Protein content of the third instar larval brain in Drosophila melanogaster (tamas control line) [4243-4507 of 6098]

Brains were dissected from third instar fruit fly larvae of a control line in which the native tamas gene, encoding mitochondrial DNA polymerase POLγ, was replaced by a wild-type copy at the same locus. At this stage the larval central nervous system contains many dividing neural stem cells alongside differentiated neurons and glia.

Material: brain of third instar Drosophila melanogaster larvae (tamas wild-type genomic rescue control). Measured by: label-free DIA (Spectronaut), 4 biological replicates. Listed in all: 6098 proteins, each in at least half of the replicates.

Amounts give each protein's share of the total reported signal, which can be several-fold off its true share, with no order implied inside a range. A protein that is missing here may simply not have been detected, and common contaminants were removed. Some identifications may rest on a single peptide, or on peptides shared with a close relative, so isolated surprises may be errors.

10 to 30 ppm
0670/06 (LD24362p); 152078_at (glutaryl-CoA dehydrogenase (ETF)); Abcd3 (Peroxisomal membrane protein 70 kDa, isoform C); Ac3 (Adenylate cyclase type 3); Alp1 (Alkaline phosphatase); ana3 (Protein rotatin homolog); anon-WO0172774.52 (RH33377p); Asx (Polycomb group protein Asx); Atg12 (Autophagy protein 12-like); Axn (Axin); bbg (Big bang, isoform J); BcDNA:AT13707 (Uncharacterized protein, isoform E); BcDNA:GH04922 (Uncharacterized protein, isoform D); BcDNA:LD22339 (5'-deoxynucleotidase HDDC2).
BcDNA:RE11282 (Uncharacterized protein); BcDNA:RH09719 (RH09719p); Brf (B-related factor 1); BRWD3 (BRWD3); bves (Bves, isoform C); Caf1-105 (Chromatin assembly factor 1, p105 subunit); CAH2 (Carbonic anhydrase 2, isoform A); Cdc23 (Cell division cycle 23, isoform A); Cf2 (Chorion transcription factor Cf2); Cftr (CF transmembrane conductance regulator, isoform A); CG10167 (ADP-ribose glycohydrolase OARD1); CG11016 (Uncharacterized protein, isoform B); CG11134 (Probable methylthioribulose-1-phosphate dehydratase); CG12604 (Uncharacterized protein, isoform M).
CG1552 (Uncharacterized protein CG1552); CG17277 (Uncharacterized protein, isoform D); CG18508 (UPF0729 protein CG18508); CG31808-RC (GEO02462p1); CG32809 (Coiled-coil domain-containing protein CG32809); CG33154 (GEO13458p1); CG43427 (Uncharacterized protein CG43427); CG4709 (Zinc finger CCCH-type with G patch domain-containing protein); CG5086 (Uncharacterized protein, isoform G); CG5645 (Protein KRI1 homolog); CG6179 (Nitric oxide synthase-interacting protein homolog); CG6550 (Threonylcarbamoyladenosine tRNA methylthiotransferase); CG7601 (Dehydrogenase/reductase SDR family protein 7-like); CG7738 (GEO08372p1).
CG7860 (Probable isoaspartyl peptidase/L-asparaginase CG7860); CG8005 (Probable deoxyhypusine synthase); CG8399 (Putative ferric-chelate reductase 1 homolog); CG9817 (Uncharacterized protein, isoform C); Chsy (Hexosyltransferase); cmet (CENP-meta, isoform E); Cog1 (Conserved oligomeric Golgi complex subunit 1); Cox11 (Cytochrome c oxidase assembly protein COX11, mitochondrial); CT23878 (LD30178p); cv-d (Crossveinless d); Cyp4d1 (Cytochrome P450 4d1); Cyp4s3 (Probable cytochrome P450 4s3); Cyp6a14 (Probable cytochrome P450 6a14); Cyp6a8 (Cytochrome P450 6a8).
Cyp9b2 (Cytochrome P450 9b2); cyst (Cysts, isoform C); Deaf1 (Deformed epidermal autoregulatory factor 1); defl (Integrator complex subunit 7); dind (Diamond); Dmel\CG10005 (RE59626p); Dmel\CG10011 (Uncharacterized protein); Dmel\CG10907 (Spliceosome-associated protein CWC27 homolog); Dmel\CG11523 (GEO05133p1); Dmel\CG12237 (LP01149p); Dmel\CG12253 (LD32974p); Dmel\CG12301 (LD31322p); Dmel\CG12848 (IP05433p); Dmel\CG12948 (FI02086p).
Dmel\CG13108 (RH63449p); Dmel\CG13409 (FI19816p1); Dmel\CG13599 (RE56765p); Dmel\CG13896 (Uncharacterized protein, isoform E); Dmel\CG14174 (DUF4477 domain-containing protein); Dmel\CG14435 (E3 ubiquitin-protein ligase ZNRF1); Dmel\CG15019 (GEO12024p1); Dmel\CG15602 (IP09819p); Dmel\CG1628 (Uncharacterized protein, isoform B); Dmel\CG1671 (LD47550p); Dmel\CG16717 (Metallophos domain-containing protein); Dmel\CG16758 (Inosine phosphorylase); Dmel\CG16953 (GH12359p); Dmel\CG17712 (BcDNA.GH03377).
Dmel\CG17919 (GH14494p); Dmel\CG17996 (COX assembly mitochondrial protein); Dmel\CG2641 (FI24305p1); Dmel\CG2924 (LD28546p); Dmel\CG30389 (Uncharacterized protein, isoform E); Dmel\CG3335 (RRM domain-containing protein); Dmel\CG3679 (Uncharacterized protein, isoform A); Dmel\CG3732 (Zinc finger Ran-binding domain-containing protein 2); Dmel\CG4041 (LD42868p); Dmel\CG4133 (Uncharacterized protein, isoform B); Dmel\CG4360 (Uncharacterized protein, isoform A); Dmel\CG5023 (GH21596p); Dmel\CG5196 (Palmitoyltransferase); Dmel\CG5506 (LP12049p).
Dmel\CG5828 (4'-phosphopantetheine phosphatase); Dmel\CG6791 (LD43035p); Dmel\CG7011 (Endoplasmic reticulum-Golgi intermediate compartment protein 3); Dmel\CG7071 (RE40914p); Dmel\CG7275 (DDB1- and CUL4-associated factor 13); Dmel\CG7408 (Uncharacterized protein, isoform B); Dmel\CG8311 (Dolichol kinase); Dmel\CG8547 (Uncharacterized protein, isoform C); Dmel\CG9003 (Uncharacterized protein, isoform E); Dmel\CG9098 (LD41184p); Dmel\CG9512 (GH11762p); Dmel\CG9650 (Chronophage, isoform K); Dph7 (Diphthine methyltransferase); dpr21 (Defective proboscis extension response 21).
Drep2 (DNAation factor-related protein 2, isoform D); Dus2 (Dihydrouridine synthase 2, isoform A); eas (Ethanolamine kinase); EG:22E5.7 (GH10944p); EG:63B12.11 (GEO02601p1); egl (Egalitarian, isoform B); Eip63E (Ecdysone-induced protein 63E, isoform N); emei (Emei); EndoU (Uridylate-specific endoribonuclease EndoU); FBgn0058460 (Uncharacterized protein, isoform G); fidipidine (Coiled-coil domain-containing protein 93); firl (Short-chain dehydrogenase/reductase 3); fiz (Fezzik, isoform A); FMRFa (FMRFamide-related peptides).
g (AP-3 complex subunit delta); Galt (Probable galactose-1-phosphate uridylyltransferase); Gbp2 (GH14572p); Gem3 (RNA helicase); Gfat1 (Glutamine--fructose-6-phosphate transaminase (isomerizing)); gh06087 (Uncharacterized protein, isoform A); GILT2 (GILT-like protein 2); GMF (Glia maturation factor); GPHR (Golgi pH regulator); Graf (Rho GTPase-activating protein Graf); GstD7 (Glutathione S-transferase D7); GstE6 (Glutathione S transferase E6); GstT2 (Glutathione S transferase T2); hay (General transcription and DNA repair factor IIH helicase/translocase subunit XPB).
heix (UbiA prenyltransferase domain-containing protein 1 homolog); HemK2 (Methyltransferase HEMK2); Hil (Hillarin); hppy (Non-specific serine/threonine protein kinase); ihog (Interference hedgehog); inaE (Inactivation no afterpotential E, isoform E); Jheh1 (Epoxide hydrolase); JIL-1 (Chromosomal serine/threonine-protein kinase JIL-1); jnj (Java no jive); kin17 (FI03293p); Lamtor2 (Ragulator complex protein LAMTOR2 homolog); LD05530 (Uncharacterized protein, isoform B); LeuRS-m (Leucyl-tRNA synthetase); lft (Protein limb expression 1 homolog).
Lk6 (non-specific serine/threonine protein kinase); Lkb1 (Non-specific serine/threonine protein kinase); Lrp4 (IP21864p); LTV1 (Protein LTV1 homolog); MagR (Iron-sulfur cluster assembly 1 homolog, mitochondrial); MED26 (Mediator of RNA polymerase II transcription subunit 26); mei-P26 (Protein meiotic P26); Mettl14 (N(6)-adenosine-methyltransferase non-catalytic subunit METTL14); mfrn (Mitoferrin); Mipp1 (Multiple inositol polyphosphate phosphatase 1); Mocs2A (Molybdopterin synthase sulfur carrier subunit); MRE1 (Uncharacterized protein, isoform C); mRpS4 (U3 small nucleolar ribonucleoprotein protein IMP3); mRRF1 (Ribosome-recycling factor, mitochondrial).
msl-3 (Protein male-specific lethal-3); Mt2 (Methyltransferase 2, isoform C); Mtx2 (LD33138p); Muc68Ca (Mucin 68Ca); Mvl (Protein Malvolio); nbs (Nibrin); Ncoa6 (Nuclear receptor coactivator 6, isoform F); neb (LP17758p); Nf-YC (Nuclear factor Y-box C); NLaz (Neural lazarillo, isoform B); NP_649372 (Uncharacterized protein, isoform A); Ns4 (Guanine nucleotide-binding protein-like 1); nudE (Nuclear distribution protein nudE homolog); nyo (FI18240p1).
ocm (Over compensating males, isoform A); omd (Integrator complex subunit 5); Orct2 (Organic cation transporter-like protein); Pc (Polycomb group protein Pc); Pcif1 (FI17508p1); Pgant3 (Polypeptide N-acetylgalactosaminyltransferase 3); PGAP3 (Post-GPI attachment to proteins factor 3); Phk-3 (GEO07322p1); Pi3K92E (PI-3 kinase); PICK1 (PRKCA-binding protein); pippin (RH09188p); PNKP (FI07206p); Pof (Protein painting of fourth); PolE1 (DNA polymerase epsilon catalytic subunit 1).
Polr3C (DNA-directed RNA polymerase III subunit RPC3); Pop1 (FI18256p1); ptch (28S rRNA (uridine-N(3))-methyltransferase); Pus1 (Pseudouridine synthase 1, isoform B); put (Serine/threonine-protein kinase receptor); Rab21 (Rab21, isoform A); RagA-B (GH04846p); RhoGEF4 (Rho guanine nucleotide exchange factor 4, isoform B); RluA-2 (RluA pseudouridine synthase 2, isoform C); rogdi (Protein rogdi); Rrp4 (Ribosomal RNA-processing protein 4); rst (Irregular chiasm C-roughest protein); scaf (Inactive serine protease scarface); SCaMC.
Sce (E3 ubiquitin-protein ligase RING1); scny (Ubiquitin carboxyl-terminal hydrolase 36); Scp2 (Calcium-binding protein); sdt (Stardust, isoform G); Sema1b (MIP07328p); sff (Sugar-free frosting, isoform C); shtd (Anaphase-promoting complex subunit 1); sip3 (E3 ubiquitin-protein ligase HRD1); Sirt2 (NAD-dependent protein deacetylase Sirt2); sky (GTPase-activating protein skywalker); Smox (Mothers against decapentaplegic homolog); Smyd4-1 (SET and MYND domain containing, class 4, member 1, isoform B); snama (Something that sticks like glue, isoform A); sordd2 (RING-type E3 ubiquitin transferase).
Spase12 (Signal peptidase complex subunit 1); spen (Protein split ends); Spf45 (Splicing factor 45); spir (Protein spire); Srp19 (Signal recognition particle 19 kDa protein); Sry-delta (Serendipity locus protein delta); ssp (LD31163p); stmA (Protein EFR3 homolog cmp44E); sub (Kinesin-like protein subito); Sulf1 (Extracellular sulfatase SULF-1 homolog); Syf2 (Pre-mRNA-splicing factor Syf2); Syx16 (Syntaxin 16); TAF1C-like (LD41005p); tay (LD22609p).
Tbp (TATA-box-binding protein); Tcs1 (Threonylcarbamoyl-AMP synthase); TH1 (Negative elongation factor D); TM9SF2 (Transmembrane 9 superfamily member); Toll-6 (Toll-like receptor 6); TotA (Protein Turandot A); Trh (Tryptophan 5-monooxygenase); Tsc1 (LD23779p); Tsp42Ed (Tetraspanin); Ttc7 (Tetratricopeptide repeat domain 7, isoform B); Ttd14 (TRPL translocation defect protein 14); tub (Protein Tube); twz (BTB/POZ domain-containing protein Tiwaz); Uba3 (Nedd8-activating enzyme E1 catalytic subunit).
Ugt36D1 (UDP-glucuronosyltransferase); Ugt37D1 (FI03416p); uri (Unconventional prefoldin RPB5 interactor-like protein); Usp1 (BcDNA.LD22910); Vav (Protein vav); wac (Augmin complex subunit wac); Wdr37 (WD repeat-containing protein 37); Wdr81 (GH12955p); Xe7 (Xe7, isoform A); yellow-c (Protein yellow); Yeti (Bucentaur); Ythdc1 (YTH domain-containing protein 1); zyd (Zydeco, isoform F).